## Danio rerio myo5aa, Myosin VAa

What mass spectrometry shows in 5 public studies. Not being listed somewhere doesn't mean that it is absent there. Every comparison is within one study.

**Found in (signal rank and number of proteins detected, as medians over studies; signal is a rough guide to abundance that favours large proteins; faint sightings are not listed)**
• telencephalon — rank 73 of 700 (1 study)
• medulla oblongata — rank 130 of 580 (1 study)
• tectum and habenula — rank 150 of 720 (1 study)
• larva — rank 930 of 6000 (1 study)
• embryo — rank 2200 of 7700 (1 study)
• eye — rank 1500 of 2700 (1 study)
• larval trunk — rank 3900 of 5700 (1 study)